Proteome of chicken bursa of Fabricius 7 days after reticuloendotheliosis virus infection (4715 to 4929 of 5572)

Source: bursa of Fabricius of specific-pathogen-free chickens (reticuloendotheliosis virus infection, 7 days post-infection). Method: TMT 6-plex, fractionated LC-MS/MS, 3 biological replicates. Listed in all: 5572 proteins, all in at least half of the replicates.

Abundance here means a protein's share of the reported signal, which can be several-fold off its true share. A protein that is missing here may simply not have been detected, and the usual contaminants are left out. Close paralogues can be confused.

  PHLPP1 (PH domain and leucine rich repeat protein phosphatase 1) [F1NJB8] — 19 ppm
  LOC416055 (Putative LOC102097411(predicted)) [E1C884] — 19 ppm
  CHD1 (Chromodomain-helicase-DNA-binding protein 1) [B6ZLK2] — 19 ppm
  MYO1D (Myosin ID) [A0A3Q3AEK7] — 19 ppm
  TAB2 (TGF-beta activated kinase 1 (MAP3K7) binding protein 2) [E1C3S2] — 19 ppm
  GGPS1 (Geranylgeranyl diphosphate synthase 1) [A0A1D5NWX3] — 19 ppm
  NFIX (Nuclear factor 1 X-type) [Q90932] — 19 ppm
  QRSL1 (Glutamyl-tRNA(Gln) amidotransferase subunit A, mitochondrial) [F1NLA0] — 19 ppm
  SEMA4D (Semaphorin-4D) [Q90665] — 19 ppm
  ANKZF1 (Ankyrin repeat and zinc finger peptidyl tRNA hydrolase 1) [A0A3Q2UI41] — 19 ppm
  CDCA3 (Cell division cycle-associated protein 3(predicted)) [E1C8X5] — 19 ppm
  NRK (Nik-related protein kinase(predicted)) [A0A1D5PHW5] — 19 ppm
  PYROXD1 (Pyridine nucleotide-disulphide oxidoreductase domain 1(predicted)) [F1NPI8] — 19 ppm
  NFKBIA (NF-kappa-B inhibitor alpha) [Q91974] — 19 ppm
  ESCO2 (Establishment of sister chromatid cohesion N-acetyltransferase 2) [F1NGQ2] — 19 ppm
  SIRT5 (NAD-dependent protein deacylase sirtuin-5, mitochondrial) [E1BRE2] — 19 ppm
  A0A1D5PCS6 (YJU2 splicing factor homolog) — 19 ppm
  RABIF (RAB interacting factor) [E1C3Q7] — 18 ppm
  CDK7 (Cyclin dependent kinase 7) [E1C8L2] — 18 ppm
  TAX1BP1 (Tax1 binding protein 1(predicted)) [A0A3Q2UEZ5] — 18 ppm
  A0A3Q2U9L1 (Sialic acid binding Ig like lectin 1(predicted)) — 18 ppm
  HACL1 (2-hydroxyacyl-CoA lyase 1(predicted)) [F1NYG7] — 18 ppm
  RAB3A (RAB3A, member RAS oncogene family) [A0A1D5P8P1] — 18 ppm
  CEP112 (DUF4485 domain-containing protein) [A0A3Q2U8D0] — 18 ppm
  MNT (MAX network transcriptional repressor) [F1NB79] — 18 ppm
  CADM1 (Cell adhesion molecule 1) [A0A1D5P6B8] — 18 ppm
  C19orf43 (Telomerase RNA component interacting RNase(predicted)) [A0A3Q2U295] — 18 ppm
  B4GALT3 (Beta-1,4-galactosyltransferase 3) [A0A1D5P3C1] — 18 ppm
  UBTD2 (Ubiquitin domain containing 2) [A0A1D5P5V6] — 18 ppm
  LOC101747660 (Beta_elim_lyase domain-containing protein) [R4GII9] — 18 ppm
  A0A3Q2TYL5 (Ubiquitin-like modifier activating enzyme 7 (Fragment)(predicted)) — 18 ppm
  CEP120 (Centrosomal protein 120) [E1C8S5] — 18 ppm
  A0A3Q2U8X8 (Ig-like domain-containing protein) — 18 ppm
  RCHY1 (RING finger and CHY zinc finger domain-containing protein 1(predicted)) [Q5ZJC3] — 18 ppm
  P2RY10 (G_PROTEIN_RECEP_F1_2 domain-containing protein) [F1NP76] — 18 ppm
  ZFP36L2 (Zinc finger protein 36 C3H1 type-like 2 protein(predicted)) [A0A1D5NZW0] — 18 ppm
  SARS2 (AA_TRNA_LIGASE_II domain-containing protein) [A0A1D5NTX7] — 18 ppm
  TTC27 (Tetratricopeptide repeat protein 27) [Q5F3K0] — 18 ppm
  NDUFB3 (NADH dehydrogenase [ubiquinone] 1 beta subcomplex subunit 3 (Fragment)(predicted)) [E1C4U7] — 18 ppm
  TANK (TBD domain-containing protein) [E1C5I0] — 18 ppm
  MAP3K5 (Mitogen-activated protein kinase kinase kinase 5) [A0A1D5PTJ8] — 18 ppm
  L3HYPDH (Trans-L-3-hydroxyproline dehydratase) [E1BSN3] — 18 ppm
  NGFR (Tumor necrosis factor receptor superfamily member 16) [P18519] — 18 ppm
  ZCCHC7 (Zinc finger CCHC-type containing 7) [R4GLC6] — 18 ppm
  A0A3Q2UNJ8 (Bromodomain adjacent to zinc finger domain 2A(predicted)) — 18 ppm
  CLSPN (Claspin variant 1(predicted)) [F1P0J7] — 18 ppm
  RAD17 (Rad17(predicted)) [F1NTX9] — 18 ppm
  IDI2 (Nudix hydrolase domain-containing protein) [F1NZX3] — 18 ppm
  PACS1 (Phosphofurin acidic cluster sorting protein 1(predicted)) [A0A3Q3AUB4] — 18 ppm
  DPH6 (Diphthami_syn_2 domain-containing protein) [F1P550] — 18 ppm
  TTC28 (Tetratricopeptide repeat domain 28) [A0A3Q2U0G6] — 18 ppm
  SMS (PABS domain-containing protein) [F1NBG8] — 18 ppm
  MRPL39 (Mitochondrial ribosomal protein L39) [A0A1D5PD29] — 18 ppm
  PFDN1 (Prefoldin subunit 1(predicted)) [F1NDS5] — 18 ppm
  HSF1 (Heat shock factor protein 1) [P38529] — 18 ppm
  RNF8 (E3 ubiquitin-protein ligase RNF8) [E1C4A8] — 18 ppm
  MTFR1L (Mitochondrial fission regulator 1 like) [F1P3T3] — 18 ppm
  MRPS16 (Mitochondrial ribosomal protein S16(predicted)) [E1C907] — 18 ppm
  IL6ST (Glycoprotein 130(predicted)) [Q9W6U9] — 18 ppm
  KIF13A (Kinesin family member 13A) [A0A1D5PNM6] — 18 ppm
  BAIAP2L1 (BAR/IMD domain containing adaptor protein 2 like 1(predicted)) [E1C7T9] — 18 ppm
  AP4E1 (Adaptor related protein complex 4 subunit epsilon 1) [A0A1D5PFK7] — 18 ppm
  ARHGEF26 (Rho guanine nucleotide exchange factor 26) [A0A1D5PCP6] — 18 ppm
  ZBTB44 (Zinc finger and BTB domain containing 44) [E1BQ46] — 18 ppm
  LOC420374 (B30.2/SPRY domain-containing protein (Fragment)(predicted)) [A0A1D5PYD2] — 18 ppm
  ACOX2 (Acyl-coenzyme A oxidase) [E1C5V6] — 18 ppm
  ATPAF2 (ATP synthase mitochondrial F1 complex assembly factor 2) [E1BUZ7] — 18 ppm
  EPC2 (Enhancer of polycomb homolog) [E1C8I3] — 18 ppm
  LOC768350 (Ig-like domain-containing protein) [A0A3Q2U229] — 18 ppm
  TRAPPC4 (Trafficking protein particle complex 4(predicted)) [F1NU38] — 18 ppm
  RCJMB04_5j23 (Solute carrier family 7 member 6(predicted)) [Q5ZLL4] — 18 ppm
  RCN1 (Reticulocalbin-1(predicted)) [E1BXF4] — 18 ppm
  EXOC5 (Exocyst complex component 5, transcript variant X1(predicted)) [F1NF87] — 18 ppm
  SYNGR2 (Synaptogyrin) [Q5ZM48] — 17 ppm
  EPC1 (Enhancer of polycomb homolog) [E1C5B4] — 17 ppm
  GNB1L (G protein subunit beta 1 like(predicted)) [F1NF00] — 17 ppm
  LOC395611 (Glutathione S-transferase alpha class A1.2(predicted)) [A0A1D5NT70] — 17 ppm
  CDK5 (Protein kinase domain-containing protein) [A0A3Q2UBD9] — 17 ppm
  PPP2R5E (Serine/threonine protein phosphatase 2A regulatory subunit) [F1NLM6] — 17 ppm
  TRMT10A (tRNA methyltransferase 10A) [F1N8S8] — 17 ppm
  PIN1 (Peptidyl-prolyl cis-trans isomerase) [A0A1D5PZU7] — 17 ppm
  LANCL2 (LanC like 2) [A0A1D5PY54] — 17 ppm
  AOAH (Acyloxyacyl hydrolase) [A0A1D5PNP0] — 17 ppm
  GNAO1 (G protein subunit alpha o1(predicted)) [A0A3Q2UEZ9] — 17 ppm
  TGFBRAP1 (Transforming growth factor beta receptor associated protein 1) [A0A3Q2U755] — 17 ppm
  ZMPSTE24 (CAAX prenyl protease) [A0A1L1RJ89] — 17 ppm
  LMCD1 (LIM and cysteine rich domains 1) [E1BQR6] — 17 ppm
  DHCR7 (7-dehydrocholesterol reductase(predicted)) [F1P4X7] — 17 ppm
  CLIC3 (Chloride intracellular channel 3) [A0A1D5PD90] — 17 ppm
  CLK3 (Protein kinase domain-containing protein) [F1NLR7] — 17 ppm
  HOOK3 (Hook microtubule tethering protein 3) [A0A3Q2UA27] — 17 ppm
  GNAQ (G protein subunit alpha q(predicted)) [Q5F3B5] — 17 ppm
  RPP40 (Ribonuclease P/MRP subunit p40) [A0A1L1RR20] — 17 ppm
  UROD (Uroporphyrinogen decarboxylase) [F1NBI2] — 17 ppm
  LOC101749275 (Putative LOC102086561(predicted)) [A0A3Q2U6E9] — 17 ppm
  TTC3 (Tetratricopeptide repeat domain 3) [F1P0T0] — 17 ppm
  F1P164 (E3 ubiquitin-protein ligase) — 17 ppm
  LOC431003 (W-linked potassium channel modulatory factor 1(predicted)) [A0A1D5NWN1] — 17 ppm
  ATM (Non-specific serine/threonine protein kinase) [E1C0Q6] — 17 ppm
  MSRB1 (MsrB domain-containing protein) [E1C861] — 17 ppm
  RPUSD4 (RNA pseudouridine synthase D4) [E1BYI6] — 17 ppm
  STAMBPL1 (STAM binding protein like 1) [E1BUJ2] — 17 ppm
  BAIAP2 (BAI1 associated protein 2) [A0A1D5P0L1] — 17 ppm
  KNSTRN (Kinetochore localized astrin (SPAG5) binding protein(predicted)) [A0A1D5P5R4] — 17 ppm
  KDELC2 (Protein O-glucosyltransferase 3) [F1P0I2] — 17 ppm
  TAF5L (TATA-box binding protein associated factor 5 like) [E1C8E9] — 17 ppm
  PACS2 (Phosphofurin acidic cluster sorting protein 2) [A0A3Q2UGS4] — 17 ppm
  IL4R (Fibronectin type-III domain-containing protein) [A0A1D5PKB5] — 17 ppm
  CARD9 (Caspase recruitment domain family member 9) [E1BWU9] — 17 ppm
  GPCPD1 (Glycerophosphocholine phosphodiesterase GDE1-like protein(predicted)) [E1BYP8] — 17 ppm
  A0A1D5PEP2 (R3H domain and coiled-coil containing 1(predicted)) — 17 ppm
  POLR2D (RPOL4c domain-containing protein) [F1P2S1] — 17 ppm
  TUBGCP5 (Gamma-tubulin complex component) [A0A1D5PJ39] — 17 ppm
  INPP5A (Inositol polyphosphate-5-phosphatase A) [A0A1D5PUY2] — 17 ppm
  ADNP2 (ADNP homeobox 2) [A0A3Q2TX10] — 17 ppm
  GATB (Glutamyl-tRNA(Gln) amidotransferase subunit B, mitochondrial) [F1N9W3] — 17 ppm
  CMPK2 (Cytidine/uridine monophosphate kinase 2) [R4GJC4] — 17 ppm
  PPIC (Peptidylprolyl isomerase C) [F1NZW7] — 17 ppm
  POLR1E (RNA polymerase I subunit E) [F1NXA7] — 17 ppm
  BLM (RecQ-like DNA helicase BLM) [Q9I920] — 17 ppm
  lasp-2 (LIM and SH3 protein) [Q766Y2] — 17 ppm
  MZT2B (Mitotic-spindle organizing protein 2B-like protein(predicted)) [A0A1D5NZK1] — 17 ppm
  TRAM1L1 (TLC domain-containing protein) [A0A1D5PGF6] — 17 ppm
  MICALL1 (MICAL like 1(predicted)) [A0A3Q2TYM6] — 17 ppm
  ZNF644 (Zinc finger protein 644) [A0A3Q2TTI8] — 17 ppm
  CBR4 (Carbonyl reductase 4) [F1NYK6] — 17 ppm
  rad9 (Cell cycle checkpoint control protein RAD9A) [Q76F79] — 17 ppm
  SP2 (Sp2 transcription factor) [H9KYR6] — 17 ppm
  RGS19 (RGS domain-containing protein) [F1NJM4] — 17 ppm
  MAN2C1 (Alpha-mann_mid domain-containing protein) [A0A3Q2UKN5] — 17 ppm
  RNF175 (Ring finger protein 121) [F1ND46] — 17 ppm
  STAMBP (STAM binding protein) [A0A3Q2U5M3] — 17 ppm
  GTF2A2 (Transcription initiation factor IIA subunit 2) [A1IIE5] — 17 ppm
  SF3B6 (Splicing factor 3b subunit 6) [E1BW94] — 17 ppm
  COPS7A (PCI domain-containing protein) [Q5ZJA1] — 17 ppm
  AMFR (Autocrine motility factor receptor) [F1NBB7] — 17 ppm
  A0A1D5P033 (BTB domain-containing protein) — 17 ppm
  BBX (BBX high mobility group box domain containing) [E1C8D6] — 16 ppm
  MON1A (Vacuolar fusion protein MON1 homolog A) [Q5ZIH2] — 16 ppm
  DNMT3A (DNA (cytosine-5)-methyltransferase 3A) [Q4W5Z4] — 16 ppm
  ZBTB2 (Zinc finger and BTB domain containing 2(predicted)) [F1NNA0] — 16 ppm
  RAPGEF1 (Rap guanine nucleotide exchange factor 1) [E1BS61] — 16 ppm
  CXorf23 (BCLAF1 and THRAP3 family member 3) [F1NKX9] — 16 ppm
  SAMD11 (SAM domain-containing protein) [A0A1L1RXT9] — 16 ppm
  ELP6 (Elongator acetyltransferase complex subunit 6(predicted)) [A0A1D5PYI9] — 16 ppm
  RABGGTB (Geranylgeranyl transferase type-2 subunit beta) [F1P4E5] — 16 ppm
  NCX1 (Sodium calcium exchanger) [Q000J5] — 16 ppm
  C26H1orf116 (Chromosome 1 open reading frame 116(predicted)) [E1BXU2] — 16 ppm
  ZNF131 (Zinc finger protein 131) [A0A3Q2U9C2] — 16 ppm
  EXD2 (3-5 exonuclease domain-containing protein) [A0A3Q2UIV3] — 16 ppm
  IRS4 (Insulin receptor substrate 4) [F1NDQ2] — 16 ppm
  POLR1C (RPOLD domain-containing protein) [A0A1D5PP80] — 16 ppm
  MADCAM1 (Mucosal addressin cell adhesion molecule 1(predicted)) [A0A3Q2U4P3] — 16 ppm
  R4GH93 (EF-hand domain-containing protein) — 16 ppm
  TGFBR3 (ZP domain-containing protein) [Q90998] — 16 ppm
  A0A1D5PT91 (WD repeat domain 33(predicted)) — 16 ppm
  RPS6KB2 (Ribosomal protein S6 kinase) [A0A1D5NY96] — 16 ppm
  CHMP1B (Charged multivesicular body protein 1b) [Q5ZKX1] — 16 ppm
  SULT1E1 (Sulfotransferase) [F1NMA2] — 16 ppm
  EDRF1 (Erythroid differentiation regulatory factor 1) [A0A3Q2UB04] — 16 ppm
  UHRF1BP1 (UHRF1 binding protein 1) [F1N885] — 16 ppm
  NUP85 (Nuclear pore complex protein Nup85) [F1NRW5] — 16 ppm
  COX6A1 (Cytochrome c oxidase subunit) [A0A1L1RSG1] — 16 ppm
  ALG1 (Glycos_transf_1 domain-containing protein) [E1BRK4] — 16 ppm
  MLLT10 (MLLT10 histone lysine methyltransferase DOT1L cofactor) [A0A3Q3ANA8] — 16 ppm
  SIL1 (SIL1 nucleotide exchange factor) [A0A3Q2UFC6] — 16 ppm
  CCDC85C (Coiled-coil domain containing 85C) [E1C6L0] — 16 ppm
  BANP (BEN domain-containing protein) [E1C113] — 16 ppm
  ZDHHC13 (Palmitoyltransferase) [Q5ZHL4] — 16 ppm
  LOC415780 (TAFH domain-containing protein) [A0A1D5PSS2] — 16 ppm
  MSANTD2 (Myb/SANT-like DNA-binding domain-containing protein 2) [Q5ZHX5] — 16 ppm
  SLC25A46 (Mitochondrial outer membrane protein SLC25A46) [Q5ZIG3] — 16 ppm
  MOB3A (MOB kinase activator 3A) [A0A1D5PZY9] — 16 ppm
  A0A1D5P471 (Polyhomeotic homolog 2) — 16 ppm
  BCAP31 (Endoplasmic reticulum transmembrane protein) [A0A1D5NXR2] — 16 ppm
  HHLA2 (HERV-H LTR-associating 2) [E1C1P7] — 16 ppm
  ZBTB8OS (Zinc finger and BTB domain containing 8 opposite strand) [F1NMM3] — 16 ppm
  DPY19L1 (Putative C-mannosyltransferase DPY19L1(predicted)) [A0A1D5NWS3] — 16 ppm
  P09653 (Tubulin beta-5 chain) — 16 ppm
  SH3YL1 (SH3 and SYLF domain containing 1) [F1NNR2] — 16 ppm
  WWOX (WW domain-containing oxidoreductase) [Q5F389] — 16 ppm
  PTPN7 (Protein tyrosine phosphatase non-receptor type 7) [A0A1D5PFJ3] — 16 ppm
  CDC20 (WD_REPEATS_REGION domain-containing protein) [Q5ZI36] — 16 ppm
  CD151 (Tetraspanin) [Q5ZII8] — 16 ppm
  UBE2A (Ubiquitin-conjugating enzyme) [Q9W6F3] — 16 ppm
  PNKP (Bifunctional polynucleotide phosphatase/kinase(predicted)) [A0A3Q2U456] — 16 ppm
  ATG12 (Ubiquitin-like protein ATG12) [F1P145] — 16 ppm
  REPS2 (RALBP1 associated Eps domain containing 2(predicted)) [A0A1D5P1S3] — 16 ppm
  FAT2 (FAT atypical cadherin 2) [F1NWT2] — 16 ppm
  PTPRK (Protein tyrosine phosphatase receptor type K) [A0A1D5PLR9] — 16 ppm
  LYVE1 (Link domain-containing protein) [E1C9I1] — 16 ppm
  A0A3Q2UMD8 (Nuclear pore complex protein Nup160 (Fragment)(predicted)) — 16 ppm
  POLR3E (RNA polymerase III subunit E) [E1C9J0] — 16 ppm
  ATP6V1G1 (V-type proton ATPase subunit G) [E1C3C6] — 16 ppm
  ISYNA1 (Inositol-3-phosphate synthase 1) [A0A3Q2TZT0] — 16 ppm
  LOC107050835 (Protein phosphatase 1 regulatory subunit 37) [A0A3Q3AF50] — 16 ppm
  S100A14 (S_100 domain-containing protein) [A0A3Q2U4S3] — 16 ppm
  CLMP (CXADR like membrane protein) [E1BXB7] — 16 ppm
  ADAM33 (A disintegrin and metalloprotease 13(predicted)) [A0A1D5NV10] — 16 ppm
  C5AR1 (G_PROTEIN_RECEP_F1_2 domain-containing protein) [A0A3Q2TUM9] — 15 ppm
  SPECC1L (Cytospin-A) [Q2KN97] — 15 ppm
  CERS4 (Ceramide synthase 4(predicted)) [A0A1D5P159] — 15 ppm
  A0A1D5PDJ8 (Corrinoid adenosyltransferase) — 15 ppm
  FAM185A (Family with sequence similarity 185 member A) [E1BQX1] — 15 ppm
  FBXO28 (F-box protein 28) [A0A1L1RT48] — 15 ppm
  HYCC1 (Hyccin) [Q5ZM13] — 15 ppm
  COX7C (Cytochrome c oxidase subunit 7C) [R4GLP0] — 15 ppm
  PFDN5 (Prefoldin subunit 5) [A0A1D5NXK7] — 15 ppm
  SALL1 (Spalt 1(predicted)) [A0A1D5NTG3] — 15 ppm
  A0A3Q2TXE3 (UBR-type domain-containing protein (Fragment)(predicted)) — 15 ppm
  SNF8 (Vacuolar-sorting protein SNF8) [E1BZH7] — 15 ppm
  LOX (Protein-lysine 6-oxidase) [Q05063] — 15 ppm
  ZP3 (Zona pellucida sperm-binding protein 3) [P79762] — 15 ppm
  TRMT11 (tRNA (guanine(10)-N(2))-methyltransferase TRMT11) [Q6YJI5] — 15 ppm
  HOMER2 (Homer scaffold protein 2) [F1N9M6] — 15 ppm